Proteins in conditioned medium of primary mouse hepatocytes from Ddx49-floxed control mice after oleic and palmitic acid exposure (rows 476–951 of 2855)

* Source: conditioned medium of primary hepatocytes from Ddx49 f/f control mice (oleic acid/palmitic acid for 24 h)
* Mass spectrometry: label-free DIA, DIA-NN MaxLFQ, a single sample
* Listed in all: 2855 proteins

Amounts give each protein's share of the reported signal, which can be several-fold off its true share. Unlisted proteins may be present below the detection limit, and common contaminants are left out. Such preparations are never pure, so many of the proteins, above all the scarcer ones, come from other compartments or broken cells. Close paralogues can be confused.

Large ribosomal subunit protein eL30 (Rpl30): 0.027%; MICOS complex subunit Mic19 (Chchd3): 0.026%; Nicotinate-nucleotide pyrophosphorylase [carboxylating] (Qprt): 0.026%; Mannan-binding lectin serine protease 1 (Masp1): 0.026%; Cadherin-2 (Cdh2): 0.026%; DNA topoisomerase 1 (Top1): 0.026%; Protein NipSnap homolog 3B (Nipsnap3b): 0.026%; Exportin-2 (Cse1l): 0.026%; NADH-ubiquinone oxidoreductase 75 kDa subunit, mitochondrial (Ndufs1): 0.026%; NADH dehydrogenase [ubiquinone] 1 alpha subcomplex subunit 8 (Ndufa8): 0.026%; Heterogeneous nuclear ribonucleoprotein A3 (Hnrnpa3): 0.025%; Protein disulfide isomerase Creld2 (Creld2): 0.025%; OCIA domain-containing protein 1 (Ociad1): 0.025%; Transaldolase (Taldo1): 0.025%; Poly(rC)-binding protein 1 (Pcbp1): 0.025%; Laminin subunit gamma-1 (Lamc1): 0.025%; Mannosyl-oligosaccharide 1,2-alpha-mannosidase IA (Man1a1): 0.025%; RNA-binding protein 4 (Rbm4/Rbm4b): 0.025%; Tumor necrosis factor receptor superfamily member 12A (Tnfrsf12a): 0.024%; Nuclear migration protein nudC (Nudc): 0.024%; Alanine--glyoxylate aminotransferase (Agxt): 0.024%; MICOS complex subunit Mic60 (Immt): 0.024%; Pyruvate carboxylase, mitochondrial (Pc): 0.024%; Proteasome subunit alpha type-7 (Psma7): 0.024%; Vigilin (Hdlbp): 0.024%.
Alpha-methylacyl-CoA racemase (Amacr): 0.024%; Copper transport protein ATOX1 (Atox1): 0.024%; Succinate--CoA ligase [GDP-forming] subunit beta, mitochondrial (Suclg2): 0.024%; Coiled-coil-helix-coiled-coil-helix domain-containing protein 2 (Chchd2): 0.024%; Staphylococcal nuclease domain-containing protein 1 (Snd1): 0.024%; Aldo-keto reductase family 1 member D1 (Akr1d1): 0.024%; Guanine deaminase (Gda): 0.024%; Uncharacterized protein SPEM2 (Spem2): 0.024%; CCN family member 1 (Ccn1): 0.024%; Cytoplasmic aconitate hydratase (Aco1): 0.024%; Cytochrome b-c1 complex subunit 7 (Uqcrb): 0.024%; Farnesyl pyrophosphate synthase (Fdps): 0.024%; Small ribosomal subunit protein uS5 (Rps2): 0.024%; MICOS complex subunit Mic27 (Apool): 0.023%; Proteasome subunit beta type-6 (Psmb6): 0.023%; Cytochrome b5 type B (Cyb5b): 0.023%; Splicing factor 3A subunit 1 (Sf3a1): 0.023%; Small ribosomal subunit protein eS21 (Rps21): 0.023%; Proteasome subunit beta type-4 (Psmb4): 0.023%; Tuftelin-interacting protein 11 (Tfip11): 0.023%; Propionyl-CoA carboxylase alpha chain, mitochondrial (Pcca): 0.023%; Trans-1,2-dihydrobenzene-1,2-diol dehydrogenase (Dhdh): 0.023%; Collagen alpha-1(XVIII) chain (Col18a1): 0.023%; GTP:AMP phosphotransferase AK3, mitochondrial (Ak3): 0.023%; Ribosyldihydronicotinamide dehydrogenase [quinone] (Nqo2): 0.023%.
Ribonuclease 4 (Rnase4): 0.023%; Proteasome subunit alpha type-4 (Psma4): 0.022%; Serine/arginine-rich splicing factor 2 (Srsf2): 0.022%; Endonuclease G, mitochondrial (Endog): 0.022%; Filamin-A (Flna): 0.022%; C-C motif chemokine 2 (Ccl2): 0.022%; Aconitate hydratase, mitochondrial (Aco2): 0.022%; CD166 antigen (Alcam): 0.022%; Proteoglycan 4 (Prg4): 0.022%; Hydrocephalus-inducing protein (Hydin): 0.022%; Insulin-degrading enzyme (Ide): 0.022%; Far upstream element-binding protein 2 (Khsrp): 0.022%; Major vault protein (Mvp): 0.022%; Desmocollin-2 (Dsc2): 0.022%; Hepatocyte growth factor-like protein (Mst1): 0.022%; Long-chain fatty acid transport protein 2 (Slc27a2): 0.022%; Eukaryotic translation initiation factor 4B (Eif4b): 0.022%; Cytochrome c oxidase assembly factor 6 homolog (Coa6): 0.022%; S-formylglutathione hydrolase (Esd): 0.021%; Factor VII-activating protease (Habp2): 0.021%; Histone-lysine N-methyltransferase ASH1L (Ash1l): 0.021%; Pantetheinase (Vnn1): 0.021%; Enoyl-CoA hydratase, mitochondrial (Echs1): 0.021%; Phosphoserine aminotransferase (Psat1): 0.021%; Beta-mannosidase (Manba): 0.021%.
Small ribosomal subunit protein uS2 (Rpsa): 0.021%; 26S proteasome non-ATPase regulatory subunit 1 (Psmd1): 0.021%; Pyridoxal phosphate homeostasis protein (Plpbp): 0.021%; Cytochrome P450 2F2 (Cyp2f2): 0.021%; Adapter Sh3bgrl (Sh3bgrl): 0.021%; Vitamin K-dependent protein S (Pros1): 0.021%; Osteopontin (Spp1): 0.021%; 26S proteasome non-ATPase regulatory subunit 4 (Psmd4): 0.021%; Proteasome subunit beta type-2 (Psmb2): 0.021%; Large ribosomal subunit protein uL16-like (Rpl10l/Rpl10): 0.021%; Heterogeneous nuclear ribonucleoprotein Q (Syncrip): 0.021%; Peptidyl-prolyl cis-trans isomerase FKBP3 (Fkbp3): 0.021%; Aldehyde dehydrogenase, cytosolic 1 (Aldh1a7): 0.021%; Carboxypeptidase N catalytic chain (Cpn1): 0.021%; D-dopachrome decarboxylase (Ddt): 0.021%; Glycine N-acyltransferase (Glyat): 0.021%; Flavin reductase (NADPH) (Blvrb): 0.021%; Large ribosomal subunit protein eL22 (Rpl22): 0.021%; Atypical kinase COQ8A, mitochondrial (Coq8a): 0.021%; Aminopeptidase N (Anpep): 0.021%; Glyoxylate reductase/hydroxypyruvate reductase (Grhpr): 0.02%; 26S proteasome non-ATPase regulatory subunit 6 (Psmd6): 0.02%; DnaJ homolog subfamily A member 2 (Dnaja2): 0.02%; Isoamyl acetate-hydrolyzing esterase 1 homolog (Iah1): 0.02%; Cysteine--tRNA ligase, cytoplasmic (Cars1): 0.02%.
Bifunctional 3'-phosphoadenosine 5'-phosphosulfate synthase 2 (Papss2): 0.02%; Glutamyl aminopeptidase (Enpep): 0.02%; BolA-like protein 1 (Bola1): 0.02%; Acid ceramidase (Asah1): 0.02%; Histone-lysine N-methyltransferase 2C (Kmt2c): 0.02%; Vesicular integral-membrane protein VIP36 (Lman2): 0.02%; Calnexin (Canx): 0.02%; Large ribosomal subunit protein eL19 (Rpl19): 0.02%; Bifunctional phosphoribosylaminoimidazole carboxylase/phosphoribosylaminoimidazole succinocarboxamide synthetase (Paics): 0.02%; Nucleoprotein TPR (Tpr): 0.02%; CDGSH iron-sulfur domain-containing protein 1 (Cisd1): 0.019%; Dehydrogenase/reductase SDR family member 4 (Dhrs4): 0.019%; Small ribosomal subunit protein RACK1 (Rack1): 0.019%; FAD-linked sulfhydryl oxidase ALR (Gfer): 0.019%; C-1-tetrahydrofolate synthase, cytoplasmic (Mthfd1): 0.019%; Peptidyl-prolyl cis-trans isomerase FKBP4 (Fkbp4): 0.019%; Ras GTPase-activating protein-binding protein 1 (G3bp1): 0.019%; Small ribosomal subunit protein uS15 (Rps13): 0.019%; Serine beta-lactamase-like protein LACTB, mitochondrial (Lactb): 0.019%; Methyl-CpG-binding domain protein 6 (Mbd6): 0.019%; FYVE, RhoGEF and PH domain-containing protein 6 (Fgd6): 0.019%; Elongation factor 1-beta (Eef1b): 0.019%; Destrin (Dstn): 0.019%; NSFL1 cofactor p47 (Nsfl1c): 0.019%; Arsenite methyltransferase (As3mt): 0.018%.
Pyridoxine-5'-phosphate oxidase (Pnpo): 0.018%; Elongation factor 1-gamma (Eef1g): 0.018%; Aromatic-L-amino-acid decarboxylase (Ddc): 0.018%; Proteasome subunit alpha type-3 (Psma3): 0.018%; Nucleophosmin (Npm1): 0.018%; Aldo-keto reductase family 1 member C13 (Akr1c13): 0.018%; Large ribosomal subunit protein eL36 (Rpl36): 0.018%; Tropomyosin alpha-3 chain (Tpm3): 0.018%; Eukaryotic translation initiation factor 2 subunit 2 (Eif2s2): 0.018%; Insulin-like growth factor-binding protein 4 (Igfbp4): 0.018%; 3-hydroxyacyl-CoA dehydrogenase type-2 (Hsd17b10): 0.018%; Eukaryotic translation initiation factor 3 subunit B (Eif3b): 0.018%; Small ribosomal subunit protein eS7 (Rps7): 0.018%; Large ribosomal subunit protein eL24 (Rpl24): 0.018%; Small nuclear ribonucleoprotein Sm D2 (Snrpd2): 0.018%; Protein NipSnap homolog 1 (Nipsnap1): 0.018%; AP-1 complex subunit beta-1 (Ap1b1/Ap2b1): 0.018%; Aldehyde dehydrogenase, mitochondrial (Aldh2): 0.018%; UMP-CMP kinase (Cmpk1): 0.018%; Centrosome-associated protein 350 (Cep350): 0.018%; 26S proteasome non-ATPase regulatory subunit 9 (Psmd9): 0.018%; Nicotinamide phosphoribosyltransferase (Nampt): 0.018%; Phenazine biosynthesis-like domain-containing protein 2 (Pbld2): 0.018%; Single-stranded DNA-binding protein, mitochondrial (Ssbp1): 0.018%; Ubiquitin-conjugating enzyme E2 L3 (Ube2l3): 0.017%.
Transcription factor A, mitochondrial (Tfam): 0.017%; Protein SEC13 homolog (Sec13): 0.017%; Carboxymethylenebutenolidase homolog (Cmbl): 0.017%; Eukaryotic translation initiation factor 3 subunit C (Eif3c): 0.017%; 26S proteasome non-ATPase regulatory subunit 3 (Psmd3): 0.017%; Acireductone dioxygenase (Adi1): 0.017%; Sodium/potassium-transporting ATPase subunit beta-1 (Atp1b1): 0.017%; Glutathione S-transferase kappa 1 (Gstk1): 0.017%; Alpha-actinin-1 (Actn1): 0.017%; U2 small nuclear ribonucleoprotein A' (Snrpa1): 0.017%; Xanthine dehydrogenase/oxidase (Xdh): 0.017%; Sepiapterin reductase (Spr): 0.017%; Neuropilin-1 (Nrp1): 0.017%; DnaJ homolog subfamily C member 3 (Dnajc3): 0.016%; NADH dehydrogenase [ubiquinone] 1 alpha subcomplex subunit 2 (Ndufa2): 0.016%; Prostaglandin E synthase 3 (Ptges3): 0.016%; Transcription elongation regulator 1 (Tcerg1): 0.016%; BMP/retinoic acid-inducible neural-specific protein 2 (Brinp2): 0.016%; 6-phosphogluconate dehydrogenase, decarboxylating (Pgd): 0.016%; THO complex subunit 4 (Alyref): 0.016%; Alanine--glyoxylate aminotransferase 2, mitochondrial (Agxt2): 0.016%; Group XIIB secretory phospholipase A2-like protein (Pla2g12b): 0.016%; Proteasome activator complex subunit 2 (Psme2): 0.016%; Peroxisomal carnitine O-octanoyltransferase (Crot): 0.016%; Transmembrane protein 121 (Tmem121): 0.016%.
Large ribosomal subunit protein eL31 (Rpl31): 0.016%; Cytochrome b-c1 complex subunit 1, mitochondrial (Uqcrc1): 0.016%; Microtubule-associated protein 4 (Map4): 0.016%; Regulator of microtubule dynamics protein 3 (Rmdn3): 0.016%; Protein transport protein Sec23A (Sec23a): 0.016%; LRP chaperone MESD (Mesd): 0.016%; Actin-related protein 2 (Actr2): 0.016%; Splicing factor 3B subunit 6 (Sf3b6): 0.016%; NFU1 iron-sulfur cluster scaffold homolog, mitochondrial (Nfu1): 0.016%; Fibulin-2 (Fbln2): 0.016%; WD repeat-containing protein 1 (Wdr1): 0.016%; S-phase kinase-associated protein 1 (Skp1): 0.016%; Transmembrane protein 87A (Tmem87a): 0.016%; Kinesin-like protein KIF21B (Kif21b): 0.016%; SEC14-like protein 4 (Sec14l4): 0.015%; Thioredoxin reductase 2, mitochondrial (Txnrd2): 0.015%; Bleomycin hydrolase (Blmh): 0.015%; Kynurenine/alpha-aminoadipate aminotransferase, mitochondrial (Aadat): 0.015%; Early endosome antigen 1 (Eea1): 0.015%; Ectonucleoside triphosphate diphosphohydrolase 5 (Entpd5): 0.015%; Small ribosomal subunit protein uS10 (Rps20): 0.015%; Adapter molecule crk (Crk): 0.015%; Deaminated glutathione amidase (Nit1): 0.015%; Nucleotide exchange factor SIL1 (Sil1): 0.015%; Splicing factor, proline- and glutamine-rich (Sfpq): 0.015%.
Asparagine--tRNA ligase, cytoplasmic (Nars1): 0.015%; 2-oxoglutarate dehydrogenase complex component E1 (Ogdh): 0.015%; N-acetylgalactosamine-6-sulfatase (Galns): 0.015%; CDK5 regulatory subunit-associated protein 2 (Cdk5rap2): 0.015%; LIM domain and actin-binding protein 1 (Lima1): 0.015%; Large ribosomal subunit protein uL29 (Rpl35): 0.015%; Rab GDP dissociation inhibitor beta (Gdi2): 0.015%; Regulator of microtubule dynamics protein 1 (Rmdn1): 0.015%; Macrophage migration inhibitory factor (Mif): 0.015%; 1,4-alpha-glucan-branching enzyme (Gbe1): 0.015%; Beta-enolase (Eno3): 0.015%; Src substrate cortactin (Cttn): 0.015%; Cytochrome P450 2D26 (Cyp2d26): 0.015%; Thioredoxin, mitochondrial (Txn2): 0.015%; Coiled-coil domain-containing protein 157 (Ccdc157): 0.015%; PDZ and LIM domain protein 1 (Pdlim1): 0.015%; Isopentenyl-diphosphate Delta-isomerase 1 (Idi1): 0.014%; RNA-binding protein 8A (Rbm8a): 0.014%; Actin-related protein 2/3 complex subunit 2 (Arpc2): 0.014%; Vimentin (Vim): 0.014%; Gephyrin (Gphn): 0.014%; 2-oxo-4-hydroxy-4-carboxy-5-ureidoimidazoline decarboxylase (Urad): 0.014%; Antileukoproteinase (Slpi): 0.014%; Ubiquitin-conjugating enzyme E2 N (Ube2n): 0.014%; Cullin-associated NEDD8-dissociated protein 1 (Cand1): 0.014%.
Eukaryotic translation initiation factor 6 (Eif6): 0.014%; Electron transfer flavoprotein subunit alpha, mitochondrial (Etfa): 0.014%; Inhibin beta A chain (Inhba): 0.014%; Protein LYRIC (Mtdh): 0.014%; Caprin-1 (Caprin1): 0.014%; Threonine synthase-like 2 (Thnsl2): 0.014%; Coatomer subunit beta' (Copb2): 0.014%; Short transient receptor potential channel 4 (Trpc4): 0.014%; Cytochrome P450 2D10 (Cyp2d10): 0.014%; Eukaryotic translation initiation factor 1A, X-chromosomal (Eif1ax): 0.014%; F-actin-capping protein subunit beta (Capzb): 0.013%; Na(+)/H(+) exchange regulatory cofactor NHE-RF3 (Pdzk1): 0.013%; Tropomyosin alpha-1 chain (Tpm1): 0.013%; Eukaryotic translation initiation factor 3 subunit J-A (Eif3j1/Eif3j2): 0.013%; 14-3-3 protein gamma (Ywhag): 0.013%; Vacuolar protein sorting-associated protein 26A (Vps26a): 0.013%; Tetratricopeptide repeat protein 38 (Ttc38): 0.013%; Splicing factor 3B subunit 1 (Sf3b1): 0.013%; RNA binding motif protein, X-linked-like-1 (Rbmxl1/Rbmx): 0.013%; c-Myc-binding protein (Mycbp): 0.013%; Ethylmalonyl-CoA decarboxylase (Echdc1): 0.013%; Electron transfer flavoprotein-ubiquinone oxidoreductase, mitochondrial (Etfdh): 0.013%; Lysosomal alpha-mannosidase (Man2b1): 0.013%; DnaJ homolog subfamily B member 11 (Dnajb11): 0.013%; Autophagy-related protein 2 homolog B (Atg2b): 0.013%.
ATP synthase F(0) complex subunit e, mitochondrial (Atp5me): 0.013%; T-complex protein 1 subunit theta (Cct8): 0.013%; Clathrin interactor 1 (Clint1): 0.013%; 3-hydroxyisobutyrate dehydrogenase, mitochondrial (Hibadh): 0.013%; Sorbin and SH3 domain-containing protein 2 (Sorbs2): 0.013%; Inorganic pyrophosphatase 2, mitochondrial (Ppa2): 0.013%; Sialate O-acetylesterase (Siae): 0.013%; Heterogeneous nuclear ribonucleoprotein M (Hnrnpm): 0.013%; Thioredoxin domain-containing protein 17 (Txndc17): 0.013%; Mitochondrial import inner membrane translocase subunit Tim10 (Timm10): 0.013%; Ribosome-recycling factor, mitochondrial (Mrrf): 0.013%; Probable aminopeptidase NPEPL1 (Npepl1): 0.013%; 3-ketoacyl-CoA thiolase B, peroxisomal (Acaa1b/Acaa1a): 0.013%; Serine/arginine-rich splicing factor 7 (Srsf7): 0.012%; Ubiquitin carboxyl-terminal hydrolase 5 (Usp5): 0.012%; ERI1 exoribonuclease 3 (Eri3): 0.012%; High mobility group protein HMG-I/HMG-Y (Hmga1): 0.012%; Trifunctional enzyme subunit beta, mitochondrial (Hadhb): 0.012%; Apoptotic chromatin condensation inducer in the nucleus (Acin1): 0.012%; Elongin-B (Elob): 0.012%; U1 small nuclear ribonucleoprotein 70 kDa (Snrnp70): 0.012%; Dystroglycan 1 (Dag1): 0.012%; Cytoplasmic dynein 1 heavy chain 1 (Dync1h1): 0.012%; Peptidyl-prolyl cis-trans isomerase FKBP1A (Fkbp1a): 0.012%; Synaptotagmin-like protein 2 (Sytl2): 0.012%.
NAD(P)H-hydrate epimerase (Naxe): 0.012%; Mitochondrial fission 1 protein (Fis1): 0.012%; Small ribosomal subunit protein uS7 (Rps5): 0.012%; Eukaryotic translation initiation factor 3 subunit G (Eif3g): 0.012%; EGF-containing fibulin-like extracellular matrix protein 1 (Efemp1): 0.012%; Cartilage oligomeric matrix protein (Comp): 0.012%; BAR/IMD domain-containing adapter protein 2 (Baiap2): 0.012%; Lysosomal protective protein (Ctsa): 0.012%; Unconventional myosin-Vb (Myo5b): 0.012%; C-X-C motif chemokine 10 (Cxcl10): 0.012%; Acidic leucine-rich nuclear phosphoprotein 32 family member A (Anp32a): 0.012%; Dynactin subunit 2 (Dctn2): 0.012%; Glutamine synthetase (Glul): 0.012%; Succinate dehydrogenase [ubiquinone] flavoprotein subunit, mitochondrial (Sdha): 0.012%; Double-stranded RNA-binding protein Staufen homolog 1 (Stau1): 0.012%; Catenin alpha-1 (Ctnna1): 0.012%; Pyridoxal kinase (Pdxk): 0.012%; Corticosteroid-binding globulin (Serpina6): 0.012%; Ferritin heavy chain (Fth1): 0.012%; Cingulin (Cgn): 0.012%; Cadherin-1 (Cdh1): 0.012%; Actin-related protein 2/3 complex subunit 4 (Arpc4): 0.012%; CD2-associated protein (Cd2ap): 0.012%; von Willebrand factor A domain-containing protein 5A (Vwa5a): 0.012%; ELAV-like protein 1 (Elavl1): 0.012%.
Glutaredoxin-1 (Glrx): 0.012%; Matrilin-1 (Matn1): 0.012%; Large ribosomal subunit protein P1 (Rplp1): 0.012%; Amino acid transporter heavy chain SLC3A2 (Slc3a2): 0.011%; Cytochrome b-c1 complex subunit 2, mitochondrial (Uqcrc2): 0.011%; Carbonyl reductase [NADPH] 1 (Cbr1): 0.011%; Medium-chain acyl-CoA ligase ACSF2, mitochondrial (Acsf2): 0.011%; START domain-containing protein 10 (Stard10): 0.011%; Serine hydroxymethyltransferase, mitochondrial (Shmt2): 0.011%; Methylmalonate-semialdehyde/malonate-semialdehyde dehydrogenase [acylating], mitochondrial (Aldh6a1): 0.011%; Far upstream element-binding protein 1 (Fubp1): 0.011%; Galactose-1-phosphate uridylyltransferase (Galt): 0.011%; Glutathione S-transferase theta-1 (Gstt1): 0.011%; Thioredoxin domain-containing protein 11 (Txndc11): 0.011%; Phosphomannomutase 2 (Pmm2): 0.011%; Probable D-lactate dehydrogenase, mitochondrial (Ldhd): 0.011%; Putative phospholipase B-like 2 (Plbd2): 0.011%; 26S proteasome non-ATPase regulatory subunit 2 (Psmd2): 0.011%; Nucleolar RNA helicase 2 (Ddx21): 0.011%; Ubiquitin-like modifier-activating enzyme 1 (Uba1): 0.011%; Mitochondrial import inner membrane translocase subunit Tim8 B (Timm8b): 0.011%; Dipeptidyl peptidase 2 (Dpp7): 0.011%; Tubulin-specific chaperone A (Tbca): 0.011%; Acylamino-acid-releasing enzyme (Apeh): 0.011%; Hemicentin-1 (Hmcn1): 0.011%.
Alanine--tRNA ligase, cytoplasmic (Aars1): 0.011%; Eukaryotic translation initiation factor 2A (Eif2a): 0.011%; ATP synthase peripheral stalk subunit OSCP, mitochondrial (Atp5po): 0.011%; Legumain (Lgmn): 0.011%; L-gulonolactone oxidase (Gulo): 0.011%; Desmoplakin (Dsp): 0.011%; Mitochondrial intermembrane space import and assembly protein 40 (Chchd4): 0.011%; Propionyl-CoA carboxylase beta chain, mitochondrial (Pccb): 0.011%; Dipeptidyl peptidase 1 (Ctsc): 0.011%; Di-N-acetylchitobiase (Ctbs): 0.011%; Protein FAM136A (Fam136a): 0.011%; Sorting nexin-8 (Snx8): 0.01%; Glutathione S-transferase Mu 7 (Gstm7): 0.01%; Leukemia inhibitory factor receptor (Lifr): 0.01%; Hydroxymethylglutaryl-CoA synthase, mitochondrial (Hmgcs2): 0.01%; Rab GDP dissociation inhibitor alpha (Gdi1): 0.01%; Protein canopy homolog 3 (Cnpy3): 0.01%; Heterogeneous nuclear ribonucleoprotein D0 (Hnrnpd): 0.01%; Mannose-binding protein A (Mbl1): 0.01%; Proteasome subunit beta type-7 (Psmb7): 0.01%; 14-3-3 protein eta (Ywhah): 0.01%; Small ribosomal subunit protein eS4 (Rps4x): 0.01%; Acyl-CoA-binding domain-containing protein 5 (Acbd5): 0.01%; Heterogeneous nuclear ribonucleoprotein A/B (Hnrnpab): 0.01%; Complement C1r subcomponent-like protein (C1rl): 0.01%.
Arylsulfatase B (Arsb): 0.01%; Glutathione S-transferase P 1 (Gstp1): 0.01%; Insulin-like growth factor-binding protein complex acid labile subunit (Igfals): 0.01%; Aspartate--tRNA ligase, cytoplasmic (Dars1): 0.01%; UDP-glucose 6-dehydrogenase (Ugdh): 0.01%; Heme oxygenase 1 (Hmox1): 0.01%; Ubiquitin-fold modifier-conjugating enzyme 1 (Ufc1): 0.01%; Phospholipase A1 member A (Pla1a): 0.01%; Fructose-bisphosphate aldolase A (Aldoa): 0.01%; Alpha-ketoglutarate dehydrogenase component 4 (Kgd4): 0.01%; GTP cyclohydrolase 1 feedback regulatory protein (Gchfr): 0.01%; Phosphatidate phosphatase LPIN2 (Lpin2): 0.01%; Proteasome subunit beta type-3 (Psmb3): 0.01%; ATPase family AAA domain-containing protein 5 (Atad5): 0.01%; Intercellular adhesion molecule 1 (Icam1): 0.0099%; Hepatic triacylglycerol lipase (Lipc): 0.0099%; Eukaryotic translation initiation factor 4 gamma 1 (Eif4g1): 0.0099%; T-complex protein 1 subunit gamma (Cct3): 0.0098%; Thyroid hormone receptor-associated protein 3 (Thrap3): 0.0097%; ATPase family AAA domain-containing protein 3A (Atad3a): 0.0097%; Lactadherin (Mfge8): 0.0097%; V-type proton ATPase catalytic subunit A (Atp6v1a): 0.0096%; U6 snRNA-associated Sm-like protein LSm3 (Lsm3): 0.0096%; Kynureninase (Kynu): 0.0096%; 26S proteasome regulatory subunit 6B (Psmc4): 0.0096%.
Bifunctional glutamate/proline--tRNA ligase (Eprs1): 0.0096%; Transgelin-2 (Tagln2): 0.0096%; Serum amyloid P-component (Apcs): 0.0095%; NAD kinase 2, mitochondrial (Nadk2): 0.0095%; SPARC-related modular calcium-binding protein 1 (Smoc1): 0.0095%; La-related protein 1 (Larp1): 0.0095%; Epididymis-specific alpha-mannosidase (Man2b2): 0.0095%; Moesin (Msn): 0.0094%; Sodium/potassium-transporting ATPase subunit alpha-1 (Atp1a1): 0.0094%; Inositol monophosphatase 1 (Impa1): 0.0093%; Carboxypeptidase A4 (Cpa4): 0.0093%; Adenylyl cyclase-associated protein 1 (Cap1): 0.0093%; Catechol O-methyltransferase (Comt): 0.0092%; Coatomer subunit beta (Copb1): 0.0092%; T-complex protein 1 subunit alpha (Tcp1): 0.0092%; Nesprin-1 (Syne1): 0.0092%; 2-amino-3-ketobutyrate coenzyme A ligase, mitochondrial (Gcat): 0.0092%; ADP/ATP translocase 1 (Slc25a4/Slc25a5/Slc25a31): 0.0092%; Cysteine sulfinic acid decarboxylase (Csad): 0.0092%; Histone-lysine N-methyltransferase EZH1 (Ezh1): 0.0091%; Acyl-coenzyme A diphosphatase NUDT19 (Nudt19): 0.0091%; EF-hand and coiled-coil domain-containing protein 1 (Efcc1): 0.0091%; Heat shock 70 kDa protein 1B (Hspa1b/Hspa1a): 0.0091%; Junctional adhesion molecule A (F11r): 0.0091%; Microsomal glutathione S-transferase 1 (Mgst1): 0.0091%.
Tropomodulin-3 (Tmod3): 0.009%; Ubiquinone biosynthesis protein COQ9, mitochondrial (Coq9): 0.009%; Band 4.1-like protein 1 (Epb41l1): 0.009%; Large ribosomal subunit protein uL3 (Rpl3): 0.009%; Glycerol kinase (Gk): 0.009%; ATP-dependent RNA helicase DDX39A (Ddx39a/Ddx39b): 0.009%; 6-phosphofructo-2-kinase/fructose-2,6-bisphosphatase 2 (Pfkfb2): 0.009%; Collagen alpha-1(I) chain (Col1a1): 0.009%; Translation initiation factor eIF2B subunit delta (Eif2b4): 0.009%; V-type proton ATPase subunit B, brain isoform (Atp6v1b2): 0.009%; ATP-dependent RNA helicase DDX1 (Ddx1): 0.009%; Heterogeneous nuclear ribonucleoprotein A1 (Hnrnpa1): 0.0089%; 26S proteasome non-ATPase regulatory subunit 8 (Psmd8): 0.0089%; V-type proton ATPase subunit F (Atp6v1f): 0.0089%; Galectin-9 (Lgals9): 0.0089%; Retinol dehydrogenase 7 (Rdh7): 0.0089%; Glutaredoxin-3 (Glrx3): 0.0089%; Coagulation factor VIII (F8): 0.0089%; Procollagen-lysine,2-oxoglutarate 5-dioxygenase 1 (Plod1): 0.0089%; Pro-cathepsin H (Ctsh): 0.0089%; Ubiquitin recognition factor in ER-associated degradation protein 1 (Ufd1): 0.0089%; Methylcrotonoyl-CoA carboxylase beta chain, mitochondrial (Mccc2): 0.0089%; Insulin-like growth factor 2 (Igf2): 0.0089%; [F-actin]-monooxygenase MICAL2 (Mical2): 0.0088%; Melanoma inhibitory activity protein 2 (Mia2): 0.0088%.
Low molecular weight phosphotyrosine protein phosphatase (Acp1): 0.0088%; Coatomer subunit alpha (Copa): 0.0088%; Hydroxymethylglutaryl-CoA lyase, mitochondrial (Hmgcl): 0.0088%; L-xylulose reductase (Dcxr): 0.0088%; Transforming growth factor-beta-induced protein ig-h3 (Tgfbi): 0.0087%; Activator of 90 kDa heat shock protein ATPase homolog 1 (Ahsa1): 0.0087%; Dynein axonemal heavy chain 5 (Dnah5): 0.0087%; Amyloid-beta precursor protein (App): 0.0086%; Large ribosomal subunit protein uL14 (Rpl23): 0.0086%; Sulfotransferase 1 family member D1 (Sult1d1): 0.0086%; Glutamine amidotransferase-like class 1 domain-containing protein 3, mitochondrial (Gatd3): 0.0085%; Large ribosomal subunit protein eL15 (Rpl15): 0.0085%; Glycylpeptide N-tetradecanoyltransferase 1 (Nmt1): 0.0085%; Protein virilizer homolog (Virma): 0.0085%; Ribonuclease T2-A (Rnaset2a/Rnaset2b): 0.0085%; FACT complex subunit SPT16 (Supt16h): 0.0085%; Cell division cycle 5-like protein (Cdc5l): 0.0085%; Ras-related protein Rab-11B (Rab11b): 0.0084%; NADH dehydrogenase [ubiquinone] 1 beta subcomplex subunit 5, mitochondrial (Ndufb5): 0.0084%; Bis(5'-adenosyl)-triphosphatase (Fhit): 0.0084%; Low-density lipoprotein receptor-related protein 5 (Lrp5): 0.0084%; Cystatin-B (Cstb): 0.0084%; Actin-related protein 3 (Actr3): 0.0084%; N-acetylglucosamine-1-phosphotransferase subunit gamma (Gnptg): 0.0084%; Asialoglycoprotein receptor 1 (Asgr1): 0.0084%.
Small nuclear ribonucleoprotein G (Snrpg): 0.0084%; 14-3-3 protein theta (Ywhaq): 0.0084%; L-serine dehydratase/L-threonine deaminase (Sds): 0.0083%; Transcription elongation factor A protein 1 (Tcea1): 0.0083%; Protein TANC2 (Tanc2): 0.0083%; Valine--tRNA ligase (Vars1): 0.0083%; Small ribosomal subunit protein eS26 (Rps26): 0.0083%; 5-oxoprolinase (Oplah): 0.0083%; VWFA and cache domain-containing protein 1 (Cachd1): 0.0082%; Phosphoenolpyruvate carboxykinase, cytosolic [GTP] (Pck1): 0.0082%; Coatomer subunit zeta-1 (Copz1): 0.0082%; Alpha-soluble NSF attachment protein (Napa): 0.0082%; Vesicle-associated membrane protein-associated protein A (Vapa): 0.0081%; Bifunctional purine biosynthesis protein ATIC (Atic): 0.0081%; Poly [ADP-ribose] polymerase 1 (Parp1): 0.0081%; Fatty acid-binding protein, intestinal (Fabp2): 0.0081%; Heat shock 70 kDa protein 13 (Hspa13): 0.008%; Activated RNA polymerase II transcriptional coactivator p15 (Sub1): 0.008%; Carbonic anhydrase 2 (Ca2): 0.008%; Protein phosphatase 1 regulatory subunit 7 (Ppp1r7): 0.008%; RuvB-like 1 (Ruvbl1): 0.008%; Low-density lipoprotein receptor (Ldlr): 0.008%; Tumor protein D54 (Tpd52l2): 0.008%; Rho GTPase-activating protein 21 (Arhgap21): 0.0079%; Small nuclear ribonucleoprotein Sm D3 (Snrpd3): 0.0079%.
Methyl-CpG-binding protein 2 (Mecp2): 0.0079%.